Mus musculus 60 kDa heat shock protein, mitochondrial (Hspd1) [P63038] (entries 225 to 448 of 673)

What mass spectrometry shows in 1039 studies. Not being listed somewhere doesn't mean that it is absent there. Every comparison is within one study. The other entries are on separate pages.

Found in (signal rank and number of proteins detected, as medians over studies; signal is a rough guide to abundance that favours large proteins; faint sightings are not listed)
J774A.1 macrophages | #14 of 98 (1 study)
hippocampus | #90 of 4000 (49 studies, middle half 69 to 140)
blood basophils | #87 of 3700 (1 study)
colonic mucus | #56 of 1500 (1 study)
dentate gyrus granule cell layer | #89 of 3700 (1 study)
brainstem | #84 of 3300 (1 study)
brain endothelial cells | #82 of 3100 (7 studies, 20 to 110)
cortical projection neurons | #56 of 1400 (1 study)
stomach | #130 of 7700 (3 studies, 120 to 190)
jejunum | #100 of 4500 (4 studies, 48 to 1300)
motor cortex | #68 of 2100 (1 study)
pelvis | #120 of 6100 (1 study)
colon (Mus musculus with Citrobacter rodentium) | #100 of 4700 (1 study)
muscle | #89 of 3500 (3 studies, 84 to 110)
medial prefrontal cortex | #74 of 2400 (1 study)
spinal cord | #88 of 3300 (6 studies, 36 to 110)
dorsal root ganglion macrophages | #66 of 1900 (1 study)
colon | #89 of 3300 (12 studies, middle half 54 to 98)
Hepa 1-6 cells | #120 of 6100 (2 studies, 39 to 200)
plantaris muscle | #27 of 300 (1 study)
hypothalamus | #98 of 3900 (9 studies, middle half 68 to 110)
macrophages | #120 of 5500 (2 studies)
hepatocellular carcinoma tumor | #53 of 1100 (1 study)
testis | #110 of 4800 (10 studies, middle half 92 to 150)
natural killer cells | #110 of 4600 (2 studies, 73 to 150)
kidney glomerulus | #150 of 8800 (1 study)
rectus femoris muscle | #86 of 2700 (1 study)
astrocytes | #140 of 6800 (2 studies, 77 to 200)
bone marrow-derived dendritic cells | #91 of 2900 (2 studies, 47 to 140)
somatosensory cortex | #27 of 250 (1 study)
muscle-tendon junction | #100 of 3400 (1 study)
gonadal white adipocytes | #150 of 7600 (1 study)
ileum | #71 of 1600 (3 studies, 70 to 110)
large intestine | #160 of 7300 (1 study)
back skin | #110 of 3600 (1 study)
C2C12 myotubes | #110 of 3700 (4 studies, 46 to 300)
hippocampal slice culture | #78 of 1800 (1 study)
dendritic cells | #44 of 560 (1 study)
peritoneal mast cells | #130 of 4700 (1 study)
medial forebrain bundle | #72 of 1500 (1 study)
ventral mesencephalon | #72 of 1500 (1 study)
lineage-negative bone marrow cells | #120 of 4000 (1 study)
corpus callosum | #140 of 5100 (2 studies, 90 to 180)
nucleus accumbens | #78 of 1700 (4 studies, 44 to 97)
caudate putamen | #74 of 1500 (1 study)
gonadal adipose tissue | #160 of 6400 (1 study)
mesangial cells | #120 of 3500 (1 study)
Th2 cells | #170 of 7200 (2 studies, 85 to 260)
neural retina | #160 of 6200 (2 studies, 72 to 250)
splenic red pulp macrophages | #160 of 6400 (1 study)
subcutaneous white adipose tissue | #160 of 6100 (3 studies, 150 to 200)
cortical thymic epithelial cells | #110 of 2900 (1 study)
cardiac outflow tract | #160 of 6200 (1 study)
retina | #120 of 3000 (16 studies, middle half 66 to 150)
ileum (Mus musculus with Schistosoma mansoni) | #69 of 1100 (1 study)
bone marrow monocytes | #140 of 4100 (1 study)
liver endothelial cells | #140 of 4100 (1 study)
activated CD4+ T cells | #150 of 4600 (2 studies, 130 to 160)
monocytic MDSCs | #94 of 1900 (1 study)
splenic CD4+ T cells | #90 of 1700 (1 study)
thoracic aorta | #140 of 4400 (2 studies, 42 to 250)
cerebellum | #130 of 3500 (12 studies, middle half 88 to 180)
cecal contents (microbial community with Mus musculus) | #94 of 1800 (1 study)
midbrain | #160 of 5100 (1 study)
circle of Willis | #140 of 4000 (1 study)
glomerular endothelial cells | #150 of 4000 (1 study)
lung | #170 of 5000 (22 studies, middle half 110 to 220)
podocytes | #180 of 5500 (2 studies, 160 to 200)
calvaria | #160 of 4600 (1 study)
glomeruli | #240 of 9700 (1 study)
forepaw | #140 of 3500 (1 study)
glomerulus | #160 of 4200 (5 studies, 40 to 280)
microglia | #180 of 5600 (10 studies, middle half 110 to 260)
Hoxb8-derived macrophages | #180 of 5100 (2 studies, 140 to 220)
C2C12 myoblasts | #100 of 1700 (1 study)
cochlea | #94 of 1300 (1 study)
trachea | #94 of 1300 (1 study)
femur | #160 of 3700 (2 studies, 93 to 230)
mast cells | #210 of 6600 (1 study)
round spermatids | #210 of 6100 (2 studies, 95 to 320)
skeletal muscle | #150 of 3000 (18 studies, middle half 95 to 200)
cortex | #140 of 2500 (5 studies, 69 to 180)
skin | #140 of 2600 (4 studies, 130 to 430)
bone marrow-derived macrophages | #160 of 3600 (13 studies, middle half 52 to 240)
calvarial osteoblasts | #190 of 4800 (1 study)
J774A.1 cells (Mus musculus with Mycobacterium smegmatis) | #58 of 430 (1 study)
aortic root | #140 of 2400 (1 study)
cone photoreceptors | #95 of 1100 (1 study)
extensor digitorum longus muscle | #170 of 3400 (2 studies, 78 to 260)
Paneth cells | #200 of 4600 (1 study)
cortical astrocytes | #190 of 3900 (2 studies, 39 to 330)
peritoneal macrophages | #250 of 6800 (1 study)
cultured microglia | #260 of 7000 (1 study)
naive CD4+ T cells | #180 of 3500 (4 studies, 24 to 420)
soleus muscle | #180 of 3500 (8 studies, middle half 110 to 250)
flexor digitorum brevis muscle | #130 of 1700 (1 study)
Paneth cells (Mus musculus with Salmonella enterica) | #210 of 4600 (1 study)
lung neutrophils | #200 of 4000 (2 studies, 100 to 300)
tendon | #180 of 3000 (2 studies, 120 to 240)
bone marrow | #170 of 2600 (5 studies, 100 to 310)
back skin dermis | #140 of 1900 (1 study)
liver sinusoidal endothelial cells | #280 of 6500 (1 study)
lung endothelial cells | #110 of 900 (1 study)
muscle stem cells | #280 of 5900 (2 studies, 250 to 300)
aorta | #190 of 2800 (6 studies, 94 to 490)
leukemia stem cells | #290 of 6100 (2 studies, 38 to 530)
heart endothelial cells | #110 of 820 (1 study)
bone marrow-derived macrophages (Mus musculus with Mycobacterium avium) | #170 of 2100 (1 study)
triceps brachii muscle | #170 of 2000 (1 study)
forebrain excitatory neurons | #260 of 4700 (1 study)
quadriceps muscle | #220 of 3100 (3 studies, 110 to 280)
ear dermis | #170 of 2000 (1 study)
sciatic nerve | #290 of 5500 (6 studies, 97 to 2000)
superior mesenteric artery | #200 of 2400 (1 study)
small mesenteric artery | #130 of 1100 (1 study)
bone marrow stromal cells | #120 of 800 (1 study)
spinal cord macrophages | #390 of 8400 (1 study)
paw skin | #370 of 6900 (2 studies, 340 to 400)
intestinal crypts | #280 of 3800 (2 studies, 36 to 520)
pancreas | #240 of 2700 (5 studies, 71 to 270)
mammary tumor cells | #240 of 2800 (2 studies, 160 to 320)
gastrocnemius muscle | #220 of 2300 (8 studies, middle half 200 to 280)
prostate | #260 of 3100 (2 studies, 240 to 280)
tibialis anterior muscle | #210 of 1900 (4 studies, 120 to 280)
aortic arch | #200 of 1700 (3 studies, 90 to 220)
bone marrow inflammatory monocytes | #390 of 6700 (1 study)
seminal vesicle | #110 of 560 (1 study)
oral lavage | #73 of 200 (1 study)
inhibitory forebrain neurons | #330 of 3800 (1 study)
skeletal muscle endothelial cells | #150 of 810 (1 study)
gonadal white adipose tissue | #180 of 1000 (1 study)
bone marrow myeloid cells | #98 of 300 (1 study)
intestinal dendritic cells | #140 of 580 (1 study)
skeletal muscle fibers | #240 of 1700 (2 studies, 65 to 410)
cecal submucosal edema | #270 of 2100 (1 study)
blood myeloid cells | #530 of 6000 (1 study)
bone marrow neutrophils | #430 of 3700 (4 studies, 160 to 650)
myeloid-derived suppressor cells | #130 of 340 (1 study)
urine | #330 of 2000 (1 study)
humerus | #120 of 240 (1 study)
feces (microbial community with Mus musculus) | #200 of 530 (2 studies, 130 to 260)
lens fiber cells | #430 of 2300 (1 study)
rod photoreceptors | #290 of 1100 (1 study)
periodontal ligament | #200 of 500 (1 study)
bronchoalveolar lavage fluid | #400 of 1900 (2 studies, 250 to 550)
saliva | #540 of 2700 (1 study)
carotid artery | #210 of 300 (1 study)
intestinal smooth muscle | #380 of 960 (1 study)
cornea | #390 of 1000 (2 studies, 300 to 480)
intestinal crypt (Paneth cell-enriched) | #430 of 1000 (1 study)
intestinal villus | #450 of 1000 (1 study)
tear fluid | #510 of 1300 (2 studies, 300 to 730)
nucleus pulposus | #980 of 4300 (1 study)
synovial fluid | #700 of 2000 (1 study)
mammary xenograft tumor (Homo sapiens with Mus musculus) | #1400 of 8100 (1 study)
ascites | #670 of 1500 (2 studies, 380 to 960)
cornea (Mus musculus with Homo sapiens) | #510 of 830 (1 study)
blood plasma | #770 of 1400 (2 studies, 130 to 1400)
cerebrospinal fluid | #1200 of 2100 (4 studies, 46 to 1800)
pancreatic ductal adenocarcinoma xenograft (Homo sapiens with Mus musculus) | #1600 of 2800 (1 study)
peripheral nerve | #1600 of 2900 (1 study)

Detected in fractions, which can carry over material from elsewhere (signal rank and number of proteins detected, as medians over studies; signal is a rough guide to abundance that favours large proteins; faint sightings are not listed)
hepatic stellate cells, membranes | #3 of 3900 (1 study)
mesothelial cells, membranes | #6 of 6000 (1 study)
primary hepatocytes, insoluble fraction | #6 of 2200 (1 study)
kidney, mitochondria | #4 of 1100 (2 studies, 3 to 6)
pancreas, soluble fraction | #9 of 4000 (1 study)
embryonic fibroblasts, membranes | #9 of 3700 (1 study)
small intestinal epithelial cells, membranes | #13 of 6400 (1 study)
bone marrow, membranes | #21 of 8500 (1 study)
brown adipocytes, mitochondria | #13 of 3200 (1 study)
striatum, synaptic mitochondria | #9 of 1000 (1 study)
brain, synaptic vesicles | #18 of 3100 (1 study)
hippocampus, FACS-sorted mossy fiber synaptosomes | #16 of 2400 (1 study)
Neuro-2a cells, soluble fraction | #12 of 1300 (1 study)
splenic dendritic cells, intracellular compartment | #13 of 1500 (1 study)
liver, mitochondria | #14 of 1600 (9 studies, middle half 8 to 25)
embryonic stem cells, cytosol | #20 of 3300 (1 study)
brain, mitochondria | #17 of 2400 (3 studies, 6 to 66)
kidney tubular epithelial cells, mitochondria | #13 of 1400 (1 study)
prefrontal cortex, synaptic membranes | #20 of 3100 (1 study)
cerebral cortex, synaptosomes | #26 of 4800 (3 studies, 18 to 81)
liver, cytoplasm | #31 of 6600 (1 study)
brown adipose tissue, mitochondria | #13 of 1100 (7 studies, 10 to 22)
iKras PDAC cells, OOPS organic phase | #23 of 2600 (1 study)
RAW264.7 cells, extracellular vesicles | #14 of 930 (1 study)
cortical neuron soma, soma | #37 of 5800 (1 study)
brain, mitochondrial-derived vesicles | #9 of 330 (1 study)
intestinal organoids, mitochondria | #29 of 2700 (1 study)
GT1-7 cells, mitochondria | #33 of 3400 (1 study)
cerebral cortex, synaptoneurosomes | #46 of 5500 (2 studies, 34 to 58)
4T1 cells, big extracellular vesicles | #16 of 620 (1 study)
kidney, nuclear extract | #55 of 7200 (1 study)
brain, synaptoneurosomes | #45 of 4300 (1 study)
hippocampus, synaptic membranes | #38 of 2900 (1 study)
cerebellar neurons, axons | #24 of 1100 (1 study)
kidney, extracted fraction | #35 of 2300 (1 study)
dental epithelium, cytoplasm | #21 of 790 (1 study)
triceps brachii muscle, soluble fraction | #21 of 720 (1 study)
synaptosomes | #38 of 2300 (2 studies, 35 to 42)
striatum, synaptosomes | #55 of 4300 (2 studies, 23 to 87)
frontal cortex, synaptosomes | #47 of 3000 (1 study)
Engelbreth-Holm-Swarm sarcoma, extracellular matrix | #35 of 1600 (1 study)
liver, extracellular matrix | #46 of 2800 (1 study)
heart left ventricle, soluble fraction | #56 of 3800 (1 study)
retina photoreceptor segments, photoreceptor segments | #50 of 3000 (1 study)
primary myoblasts, cytoplasm | #57 of 3800 (1 study)
cerebellum, synaptic membranes | #52 of 3000 (1 study)
kidney, decellularized extracellular matrix | #10 of 110 (1 study)
brain, synaptosomes | #41 of 1800 (1 study)
GT1-7 cells, light organelle pellet | #58 of 3500 (1 study)
liver, nuclear extract | #80 of 6500 (1 study)
embryonic stem cells, nuclear extract | #58 of 3200 (2 studies, 34 to 81)
stem cells, chromatin | #67 of 4300 (1 study)
striatum synaptosomes, synaptosomes | #53 of 2500 (1 study)
embryonic stem cells, nucleus | #68 of 4200 (3 studies, 17 to 82)
liver, membranes | #63 of 3500 (1 study)
cerebral cortex, synaptic membranes | #37 of 1100 (1 study)
cortical neuron neurites, neurites | #75 of 4500 (1 study)
skeletal muscle, mitochondria | #31 of 680 (2 studies, 21 to 41)
hippocampus, synaptosomes | #75 of 3900 (6 studies, 2 to 120)
cortical neurons, axons | #41 of 1100 (1 study)
MH-S cells, extracellular vesicles | #80 of 4300 (1 study)
cerebral cortex, synaptic fraction | #50 of 1700 (1 study)
C2C12 cells, cytoplasm | #100 of 6900 (1 study)